**PAT1, Anthranilate phosphoribosyltransferase, chloroplastic in Arabidopsis thaliana**

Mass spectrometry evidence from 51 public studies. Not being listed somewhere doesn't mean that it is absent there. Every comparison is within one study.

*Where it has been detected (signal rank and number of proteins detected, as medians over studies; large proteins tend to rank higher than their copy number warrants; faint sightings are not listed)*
• leaf epidermis (Arabidopsis thaliana with Fusarium graminearum)  rank 810 of 3600 (1 study)
• whole plant  rank 1300 of 4600 (5 studies, 1200 to 4000)
• leaf epidermis  rank 1200 of 3700 (1 study)
• rosette  rank 1200 of 3100 (4 studies, 980 to 1700)
• leaf  rank 1100 of 2700 (12 studies, middle half 910 to 1300)
• seedling  rank 1700 of 4500 (14 studies, middle half 1500 to 1900)
• shoot  rank 1800 of 4400 (5 studies, 1100 to 2300)
• seedling (Arabidopsis thaliana with Actinacidiphila bryophytorum)  rank 1300 of 2400 (1 study)
• seedling (Arabidopsis thaliana with Actinacidiphila cocklensis)  rank 1400 of 2400 (1 study)
• seed  rank 2600 of 7800 (1 study)
• cultured cells  rank 2300 of 5100 (2 studies, 2200 to 2300)
• root  rank 2400 of 5700 (6 studies, 1400 to 3400)

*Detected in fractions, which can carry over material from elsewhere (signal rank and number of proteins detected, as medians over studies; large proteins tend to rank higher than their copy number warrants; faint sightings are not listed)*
• cultured cells, clathrin-coated vesicles  rank 800 of 3400 (1 study)

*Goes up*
• imbibed (48 h) vs after-ripened seeds, monosomal fraction [seeds of Arabidopsis thaliana accession Col-0]: 3.1x (n=3)
• clpc1 mutant vs wild type [seedlings of Arabidopsis thaliana Col-0]: 1.8x (n=3)
• gun1-101 clpc1 double mutant (20 days) vs wild type (11 days) [seedlings of Arabidopsis thaliana Col-0]: 1.7x (n=3)
• 48 h white light vs 0 h (etiolated) [whole seedlings of Arabidopsis thaliana Col-0 grown 3 days in the dark]: 2x (n=3)
• 72 h white light vs 0 h (etiolated) [whole seedlings of Arabidopsis thaliana Col-0 grown 3 days in the dark]: 1.9x (n=3)
• 96 h white light vs 0 h (etiolated) [whole seedlings of Arabidopsis thaliana Col-0 grown 3 days in the dark]: 1.6x (n=3)
• flg22 (16 h) vs untreated [10-day-old Arabidopsis thaliana Col-0 seedlings grown in liquid culture]: 2.3x (n=3)
• 150 mM NaCl for 2 days vs untreated, in Col-0 [seedlings of Arabidopsis thaliana Col-0]: 2x (n=3)
• snap33-1 mutant vs wild type [12-day-old Arabidopsis thaliana seedlings]: 1.9x (n=3)

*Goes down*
• cold (5 °C, 7 days) at low light vs 20 °C at standard light, both with dexamethasone [leaves of hydroponically grown Arabidopsis thaliana plants carrying dexamethasone-inducible Agrobacterium ipt (DEX:IPT)]: 3.6x
• imbibed (48 h) vs after-ripened seeds, monosomal fraction [seeds of Arabidopsis thaliana accession Cvi-0]: 2.1x (n=3)
• Cvi-0 vs Col-0, imbibed seeds, monosomal fraction [seeds of Arabidopsis thaliana accession Cvi-0 vs seeds of Arabidopsis thaliana accession Col-0]: 5x (n=3)
• Cvi-0 vs Col-0, imbibed seeds, polysomal fraction [seeds of Arabidopsis thaliana accession Cvi-0 vs seeds of Arabidopsis thaliana accession Col-0]: 4.3x (n=3)

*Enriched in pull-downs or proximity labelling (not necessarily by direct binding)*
• GFP-AGO1 pull-down vs Col-0 (no GFP) control pull-down, both after 1 h at 37°C [anti-GFP pull-downs from Arabidopsis thaliana seedlings]: quantified only in GFP-AGO1 bait (n=4)
• SWP73B-YFP pull-down vs YFP-only control [anti-GFP pull-downs from three-week-old Arabidopsis thaliana plants]: 2.1x (n=6)
• SWP73A-YFP pull-down vs YFP-only control [anti-GFP pull-downs from three-week-old Arabidopsis thaliana plants]: 2.4x (n=6)

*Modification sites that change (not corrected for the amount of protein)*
• S117 phosphorylation (Q0WPK4): phosphate vs phosphate-starved [Arabidopsis thaliana suspension cell cultures]: 6.6x higher (n=4)